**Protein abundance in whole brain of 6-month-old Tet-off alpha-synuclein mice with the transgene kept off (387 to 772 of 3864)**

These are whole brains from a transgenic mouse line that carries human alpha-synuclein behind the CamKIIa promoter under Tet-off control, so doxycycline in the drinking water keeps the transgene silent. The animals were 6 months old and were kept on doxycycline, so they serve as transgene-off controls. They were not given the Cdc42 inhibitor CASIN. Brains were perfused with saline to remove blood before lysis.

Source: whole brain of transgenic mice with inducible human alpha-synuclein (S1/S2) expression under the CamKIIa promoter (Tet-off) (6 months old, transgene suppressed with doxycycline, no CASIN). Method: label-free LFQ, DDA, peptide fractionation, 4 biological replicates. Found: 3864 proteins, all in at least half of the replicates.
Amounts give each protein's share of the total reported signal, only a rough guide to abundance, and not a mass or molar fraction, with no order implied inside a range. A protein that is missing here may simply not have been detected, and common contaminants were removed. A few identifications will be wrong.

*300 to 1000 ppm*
gene	description
Aars1	Alanine--tRNA ligase, cytoplasmic
Actr2	Actin-related protein 2
Afg2a	ATPase family gene 2 protein homolog A
Aldh2	Aldehyde dehydrogenase, mitochondrial
Aldh6a1	Methylmalonate-semialdehyde/malonate-semialdehyde dehydrogenase [acylating], mitochondrial
Ank2	Ankyrin-2
Atic	Bifunctional purine biosynthesis protein ATIC
Atp6v0d1	V-type proton ATPase subunit d 1
Bphl	Serine hydrolase BPHL
Cap2	Adenylyl cyclase-associated protein 2
Capn2	Calpain-2 catalytic subunit
Capza2	F-actin-capping protein subunit alpha-2
Capzb	F-actin-capping protein subunit beta
Cct4	T-complex protein 1 subunit delta
Cct8	T-complex protein 1 subunit theta
Cdc42	Cell division control protein 42 homolog
Ddx1	ATP-dependent RNA helicase DDX1
Efhd2	EF-hand domain-containing protein D2
Gars1	Glycine--tRNA ligase
Glod4	Glyoxalase domain-containing protein 4
Glrx3	Glutaredoxin-3
Gls	Glutaminase kidney isoform, mitochondrial
Gpx1	Glutathione peroxidase 1
Gpx4	Phospholipid hydroperoxide glutathione peroxidase GPX4
Gsr	Glutathione reductase, mitochondrial
Gsta4	Glutathione S-transferase A4
Gsto1	Glutathione S-transferase omega-1
Hdgf	Hepatoma-derived growth factor
Hnrnpul1	Heterogeneous nuclear ribonucleoprotein U-like protein 1
Itpa	Inosine triphosphate pyrophosphatase
Lancl1	Glutathione S-transferase LANCL1
Lap3	Cytosol aminopeptidase
Lcp1	Plastin-2
Lypla2	Acyl-protein thioesterase 2
Map2k4	Dual specificity mitogen-activated protein kinase kinase 4
Nars1	Asparagine--tRNA ligase, cytoplasmic
Npm1	Nucleophosmin
Ogdh	2-oxoglutarate dehydrogenase complex component E1
Oxct1	Succinyl-CoA:3-ketoacid coenzyme A transferase 1, mitochondrial
Pacs1	Phosphofurin acidic cluster sorting protein 1
Pea15	Astrocytic phosphoprotein PEA-15
Plcb1	1-phosphatidylinositol 4,5-bisphosphate phosphodiesterase beta-1
Ppid	Peptidyl-prolyl cis-trans isomerase D
Ppp1r7	Protein phosphatase 1 regulatory subunit 7
Psma7	Proteasome subunit alpha type-7
Psmb7	Proteasome subunit beta type-7
Rab3gap2	Rab3 GTPase-activating protein non-catalytic subunit
Rab7a	Ras-related protein Rab-7a
Rad23b	UV excision repair protein RAD23 homolog B
Rps4x	Small ribosomal subunit protein eS4
Rpsa	Small ribosomal subunit protein uS2
Rtn3	Reticulon-3
Rufy3	Protein RUFY3
Septin11	Septin-11
Septin6	Septin-6
Serpinb6	Serpin B6
Sh3bgrl2	SH3 domain-binding glutamic acid-rich-like protein 2
Sh3glb2	Endophilin-B2
Taldo1	Transaldolase
Tnr	Tenascin-R
Tpt1	Translationally-controlled tumor protein
Txndc17	Thioredoxin domain-containing protein 17
Txnrd1	Thioredoxin reductase 1, cytoplasmic
Ufc1	Ubiquitin-fold modifier-conjugating enzyme 1

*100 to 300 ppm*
gene	name
Aak1	AP2-associated protein kinase 1
Abi1	Abl interactor 1
Abr	Active breakpoint cluster region-related protein
Acaa2	3-ketoacyl-CoA thiolase, mitochondrial
Acadl	Long-chain specific acyl-CoA dehydrogenase, mitochondrial
Aco1	Cytoplasmic aconitate hydratase
Acot13	Acyl-coenzyme A thioesterase 13
Acp1	Low molecular weight phosphotyrosine protein phosphatase
Acsl6	Long-chain-fatty-acid--CoA ligase 6
Actr3b	Actin-related protein 3B
Acyp1	Acylphosphatase-1
Add1	Alpha-adducin
Add2	Beta-adducin
Adk	Adenosine kinase
Adsl	Adenylosuccinate lyase
Adss2	Adenylosuccinate synthetase isozyme 2
Ahcyl1	S-adenosylhomocysteine hydrolase-like protein 1
Ak3	GTP:AMP phosphotransferase AK3, mitochondrial
Anp32a	Acidic leucine-rich nuclear phosphoprotein 32 family member A
Anp32e	Acidic leucine-rich nuclear phosphoprotein 32 family member E
Anxa6	Annexin A6
Anxa7	Annexin A7
Ap1g1	AP-1 complex subunit gamma-1
Ap3b2	AP-3 complex subunit beta-2
Ap3d1	AP-3 complex subunit delta-1
Ap3m2	AP-3 complex subunit mu-2
Apoe	Apolipoprotein E
Appl1	DCC-interacting protein 13-alpha
Aprt	Adenine phosphoribosyltransferase
Arf5	ADP-ribosylation factor 5
Arhgef12	Rho guanine nucleotide exchange factor 12
Arl3	ADP-ribosylation factor-like protein 3
Arl8a	ADP-ribosylation factor-like protein 8A
Arpc5	Actin-related protein 2/3 complex subunit 5
Asl	Argininosuccinate lyase
Ass1	Argininosuccinate synthase
Atcay	Caytaxin
Atox1	Copper transport protein ATOX1
Atp6v1d	V-type proton ATPase subunit D
Avl9	Late secretory pathway protein AVL9 homolog
Basp1	Brain acid soluble protein 1
Bcan	Brevican core protein
Blvra	Biliverdin reductase A
Bpnt1	3'(2'),5'-bisphosphate nucleotidase 1
Brk1	Protein BRICK1
Btf3l4	Transcription factor BTF3 homolog 4
C1qbp	Complement component 1 Q subcomponent-binding protein, mitochondrial
Ca8	Carbonic anhydrase-related protein
Cab39	Calcium-binding protein 39
Cacybp	Calcyclin-binding protein
Camk2d	Calcium/calmodulin-dependent protein kinase type II subunit delta
Camk2g	Calcium/calmodulin-dependent protein kinase type II subunit gamma
Camkv	CaM kinase-like vesicle-associated protein
Carhsp1	Calcium-regulated heat stable protein 1
Cct7	T-complex protein 1 subunit eta
Cdc37	Hsp90 co-chaperone Cdc37
Cfl2	Cofilin-2
Ckm	Creatine kinase M-type
Clic4	Chloride intracellular channel protein 4
Clta	Clathrin light chain A
Cltb	Clathrin light chain B
Cops4	COP9 signalosome complex subunit 4
Cops5	COP9 signalosome complex subunit 5
Cops8	COP9 signalosome complex subunit 8
Cpe	Carboxypeptidase E
Cpne1	Copine-1
Cpne6	Copine-6
Crip2	Cysteine-rich protein 2
Crk	Adapter molecule crk
Crkl	Crk-like protein
Csdc2	Cold shock domain-containing protein C2
Csnk2a1	Casein kinase II subunit alpha
Ctsb	Cathepsin B
Cul2	Cullin-2
Cul3	Cullin-3
Cuta	Protein CutA
Dars1	Aspartate--tRNA ligase, cytoplasmic
Dbn1	Drebrin
Dchs1	Protocadherin-16
Dcps	m7GpppX diphosphatase
Dctn1	Dynactin subunit 1
Dctn2	Dynactin subunit 2
Ddb1	DNA damage-binding protein 1
Diras2	GTP-binding protein Di-Ras2
Dlst	Dihydrolipoyllysine-residue succinyltransferase component of 2-oxoglutarate dehydrogenase complex, mitochondrial
Dnaja1	DnaJ homolog subfamily A member 1
Dnpep	Aspartyl aminopeptidase
Dpy30	Protein dpy-30 homolog
Drg2	Developmentally-regulated GTP-binding protein 2
Dst	Dystonin
Dstn	Destrin
Dtd1	D-aminoacyl-tRNA deacylase 1
Dusp3	Dual specificity protein phosphatase 3
Dync2h1	Cytoplasmic dynein 2 heavy chain 1
Dynll1	Dynein light chain 1, cytoplasmic
Echs1	Enoyl-CoA hydratase, mitochondrial
Eci1	Enoyl-CoA delta isomerase 1, mitochondrial
Eef1d	Elongation factor 1-delta
Ehd1	EH domain-containing protein 1
Eif3a	Eukaryotic translation initiation factor 3 subunit A
Eif3f	Eukaryotic translation initiation factor 3 subunit F
Eif4h	Eukaryotic translation initiation factor 4H
Eml2	Echinoderm microtubule-associated protein-like 2
Enoph1	Enolase-phosphatase E1
Erp29	Endoplasmic reticulum resident protein 29
Etfb	Electron transfer flavoprotein subunit beta
Fabp7	Fatty acid-binding protein, brain
Fah	Fumarylacetoacetase
Fahd2a	Oxaloacetate tautomerase Fahd2a, mitochondrial
Fbxl16	F-box/LRR-repeat protein 16
Fkbp4	Peptidyl-prolyl cis-trans isomerase FKBP4
Fth1	Ferritin heavy chain
G6pdx	Glucose-6-phosphate 1-dehydrogenase X
Gad1	Glutamate decarboxylase 1
Gatd1	Glutamine amidotransferase-like class 1 domain-containing protein 1
Gclc	Glutamate--cysteine ligase catalytic subunit
Get3	ATPase GET3
Ggact	Gamma-glutamylaminecyclotransferase
Git1	ARF GTPase-activating protein GIT1
Gmps	GMP synthase [glutamine-hydrolyzing]
Gnao1	Guanine nucleotide-binding protein G(o) subunit alpha
Gnb1	Guanine nucleotide-binding protein G(I)/G(S)/G(T) subunit beta-1
Gphn	Gephyrin
Grhpr	Glyoxylate reductase/hydroxypyruvate reductase
Gsk3a	Glycogen synthase kinase-3 alpha
Gspt1	Eukaryotic peptide chain release factor GTP-binding subunit ERF3A
Guk1	Guanylate kinase
Hagh	Hydroxyacylglutathione hydrolase, mitochondrial
Hdgfl2	Hepatoma-derived growth factor-related protein 2
Hk1	Hexokinase-1
Hnrnpd	Heterogeneous nuclear ribonucleoprotein D0
Hnrnph1	Heterogeneous nuclear ribonucleoprotein H
Hnrnpu	Heterogeneous nuclear ribonucleoprotein U
Hsp90b1	Endoplasmin
Hspa9	Stress-70 protein, mitochondrial
Idh2	Isocitrate dehydrogenase [NADP], mitochondrial
Ift81	Intraflagellar transport protein 81 homolog
Impa1	Inositol monophosphatase 1
Ipo5	Importin-5
Isyna1	Inositol-3-phosphate synthase 1
Itsn1	Intersectin-1
Kars1	Lysine--tRNA ligase
Khsrp	Far upstream element-binding protein 2
Kif21a	Kinesin-like protein KIF21A
Kif5b	Kinesin-1 heavy chain
Kif5c	Kinesin heavy chain isoform 5C
Klc1	Kinesin light chain 1
Lancl2	LanC-like protein 2
Map4	Microtubule-associated protein 4
Mapk3	Mitogen-activated protein kinase 3
Mapre1	Microtubule-associated protein RP/EB family member 1
Mat2b	Methionine adenosyltransferase 2 subunit beta
Mcts1	Malignant T-cell-amplified sequence 1
Mpi	Mannose-6-phosphate isomerase
Mthfd1	C-1-tetrahydrofolate synthase, cytoplasmic
Mtmr2	Phosphatidylinositol-3,5-bisphosphate 3-phosphatase MTMR2
Myh9	Myosin-9
Myo5a	Unconventional myosin-Va
Nap1l4	Nucleosome assembly protein 1-like 4
Napb	Beta-soluble NSF attachment protein
Napg	Gamma-soluble NSF attachment protein
Naxd	ATP-dependent (S)-NAD(P)H-hydrate dehydratase
Nbea	Neurobeachin
Ncald	Neurocalcin-delta
Ncan	Neurocan core protein
Ncl	Nucleolin
Necap1	Adaptin ear-binding coat-associated protein 1
Nedd8	Ubiquitin-like protein NEDD8
Ngef	Ephexin-1
Nipsnap1	Protein NipSnap homolog 1
Nipsnap2	Protein NipSnap homolog 2
Nmral1	NmrA-like family domain-containing protein 1
Nmt1	Glycylpeptide N-tetradecanoyltransferase 1
Nol3	Nucleolar protein 3
Nsfl1c	NSFL1 cofactor p47
Nt5c	5'(3')-deoxyribonucleotidase, cytosolic type
Nub1	NEDD8 ultimate buster 1
Nudt3	Diphosphoinositol polyphosphate phosphohydrolase 1
Nutf2	Nuclear transport factor 2
Omg	Oligodendrocyte-myelin glycoprotein
Omp	Olfactory marker protein
P4hb	Protein disulfide-isomerase
Pabpc1	Polyadenylate-binding protein 1
Paics	Bifunctional phosphoribosylaminoimidazole carboxylase/phosphoribosylaminoimidazole succinocarboxamide synthetase
Pak1	Serine/threonine-protein kinase PAK 1
Pak2	Serine/threonine-protein kinase PAK 2
Pcp2	Purkinje cell protein 2
Pcsk1n	ProSAAS
Pcyt2	Ethanolamine-phosphate cytidylyltransferase
Pdcd5	Programmed cell death protein 5
Pde2a	cGMP-dependent 3',5'-cyclic phosphodiesterase
Pdha1	Pyruvate dehydrogenase E1 component subunit alpha, somatic form, mitochondrial
Pdhb	Pyruvate dehydrogenase E1 component subunit beta, mitochondrial
Pdxp	Chronophin
Pgp	Glycerol-3-phosphate phosphatase
Pgrmc1	Membrane-associated progesterone receptor component 1
Phkg2	Phosphorylase b kinase gamma catalytic chain, liver/testis isoform
Picalm	Phosphatidylinositol-binding clathrin assembly protein
Pin1	Peptidyl-prolyl cis-trans isomerase NIMA-interacting 1
Plcl2	Inactive phospholipase C-like protein 2
Plpbp	Pyridoxal phosphate homeostasis protein
Ppm1e	Protein phosphatase 1E
Ppm1f	Protein phosphatase 1F
Ppp1r1a	Protein phosphatase 1 regulatory subunit 1A
Ppp2r5c	Serine/threonine-protein phosphatase 2A 56 kDa regulatory subunit gamma isoform
Ppp3cb	Serine/threonine-protein phosphatase 2B catalytic subunit beta isoform
Prdx3	Thioredoxin-dependent peroxide reductase, mitochondrial
Prdx4	Peroxiredoxin-4
Prep	Prolyl endopeptidase
Prkaca	cAMP-dependent protein kinase catalytic subunit alpha
Prkacb	cAMP-dependent protein kinase catalytic subunit beta
Prkar2b	cAMP-dependent protein kinase type II-beta regulatory subunit
Prkcb	Protein kinase C beta type
Prkce	Protein kinase C epsilon type
Prune2	Protein prune homolog 2
Psd3	PH and SEC7 domain-containing protein 3
Psma6	Proteasome subunit alpha type-6
Psmc2	26S proteasome regulatory subunit 7
Psmc4	26S proteasome regulatory subunit 6B
Psmc6	26S proteasome regulatory subunit 10B
Psmd1	26S proteasome non-ATPase regulatory subunit 1
Psmd2	26S proteasome non-ATPase regulatory subunit 2
Psmd3	26S proteasome non-ATPase regulatory subunit 3
Psmd5	26S proteasome non-ATPase regulatory subunit 5
Psmd8	26S proteasome non-ATPase regulatory subunit 8
Psme2	Proteasome activator complex subunit 2
Ptgds	Prostaglandin-H2 D-isomerase
Ptgr2	Prostaglandin reductase 2
Ptprn	Receptor-type tyrosine-protein phosphatase-like N
Ptprz1	Receptor-type tyrosine-protein phosphatase zeta
Purb	Transcriptional regulator protein Pur-beta
Q91V76	Ester hydrolase C11orf54 homolog
Rab11b/Rab11a	Ras-related protein Rab-11B
Rab14	Ras-related protein Rab-14
Rab3c	Ras-related protein Rab-3C
Rala	Ras-related protein Ral-A
Ranbp1	Ran-specific GTPase-activating protein
Rap1gap	Rap1 GTPase-activating protein 1
Rbbp9	Serine hydrolase RBBP9
Rbm3	RNA-binding protein 3
Rgs6	Regulator of G-protein signaling 6
Rnf14	E3 ubiquitin-protein ligase RNF14
Rock2	Rho-associated protein kinase 2
Rogdi	Protein rogdi homolog
Rpl23a	Large ribosomal subunit protein uL23
Rpl24	Large ribosomal subunit protein eL24
Rpl31	Large ribosomal subunit protein eL31
Rpl4	Large ribosomal subunit protein uL4
Rpl7	Large ribosomal subunit protein uL30
Rps18	Small ribosomal subunit protein uS13
Rps23	Small ribosomal subunit protein uS12
Rps25	Small ribosomal subunit protein eS25
Rps7	Small ribosomal subunit protein eS7
Rtcb	RNA-splicing ligase RtcB homolog
Rtn1	Reticulon-1
Rwdd1	RWD domain-containing protein 1
Sec31a	Protein transport protein Sec31A
Selenbp1/Selenbp2	Methanethiol oxidase
Septin4	Septin-4
Sgtb	Small glutamine-rich tetratricopeptide repeat-containing protein beta
Sh3bgrl	Adapter Sh3bgrl
Sik3	Serine/threonine-protein kinase SIK3
Sirt2	NAD-dependent protein deacetylase sirtuin-2
Skp1	S-phase kinase-associated protein 1
Slk	STE20-like serine/threonine-protein kinase
Smyd3	Histone-lysine N-methyltransferase SMYD3
Snx1	Sorting nexin-1
Snx12	Sorting nexin-12
Srm	Spermidine synthase
Srsf2	Serine/arginine-rich splicing factor 2
St13	Hsc70-interacting protein
Stam	Signal transducing adapter molecule 1
Stk24	Serine/threonine-protein kinase 24
Stx1b	Syntaxin-1B
Sult4a1	Sulfotransferase 4A1
Sv2a	Synaptic vesicle glycoprotein 2A
Syngr1	Synaptogyrin-1
Syngr3	Synaptogyrin-3
Tceal3	Transcription elongation factor A protein-like 3
Tf	Serotransferrin
Thop1	Thimet oligopeptidase
Thy1	Thy-1 membrane glycoprotein
Timm8a1	Mitochondrial import inner membrane translocase subunit Tim8 A
Tiprl	TIP41-like protein
Tln2	Talin-2
Tollip	Toll-interacting protein
Tom1l2	TOM1-like protein 2
Tomm34	Mitochondrial import receptor subunit TOM34
Tpd52l2	Tumor protein D54
Tpm3	Tropomyosin alpha-3 chain
Tpp1	Tripeptidyl-peptidase 1
Tprg1l	Tumor protein p63-regulated gene 1-like protein
Trim46	Tripartite motif-containing protein 46
Tsn	Translin
Tst	Thiosulfate sulfurtransferase
Tuba8	Tubulin alpha-8 chain
Tubal3	Tubulin alpha chain-like 3
Tubb6	Tubulin beta-6 chain
Twf2	Twinfilin-2
Uba5	Ubiquitin-like modifier-activating enzyme 5
Ube2i	SUMO-conjugating enzyme UBC9
Ube2k	Ubiquitin-conjugating enzyme E2 K
Ube2o	(E3-independent) E2 ubiquitin-conjugating enzyme UBE2O
Ube3a	Ubiquitin-protein ligase E3A
Ubqln1	Ubiquilin-1
Ubqln2	Ubiquilin-2
Uchl3/Uchl4	Ubiquitin carboxyl-terminal hydrolase isozyme L3
Ugp2	UTP--glucose-1-phosphate uridylyltransferase
Usp14	Ubiquitin carboxyl-terminal hydrolase 14
Usp9x	Ubiquitin carboxyl-terminal hydrolase 9X
Vamp1	Vesicle-associated membrane protein 1
Vapa	Vesicle-associated membrane protein-associated protein A
Vars1	Valine--tRNA ligase
Vcl	Vinculin
Vps35	Vacuolar protein sorting-associated protein 35
Vsnl1	Visinin-like protein 1
Vwa5a	von Willebrand factor A domain-containing protein 5A
Wasf1	Actin-binding protein WASF1
Wbp2	WW domain-binding protein 2
Xpnpep1	Xaa-Pro aminopeptidase 1
Xpo1	Exportin-1
Yars1	Tyrosine--tRNA ligase, cytoplasmic